Title: dnaja2 – MGC53478 protein, Xenopus laevis [Q7ZWL4]

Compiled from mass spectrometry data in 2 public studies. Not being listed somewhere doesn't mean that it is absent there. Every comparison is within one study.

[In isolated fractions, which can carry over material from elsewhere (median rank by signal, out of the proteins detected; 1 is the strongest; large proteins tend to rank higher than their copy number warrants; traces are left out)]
* egg extract, chromatin [rank 320 of 1200 (1 study)]

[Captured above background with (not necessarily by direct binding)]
* antibody pull-downs from Xenopus laevis egg extract | SCAI-N antibody pull-down vs control IgG | 2.1-fold (n=4)
* antibody pull-downs from Xenopus laevis egg extract | SCAI-C antibody pull-down vs control IgG | 3.2-fold (n=4)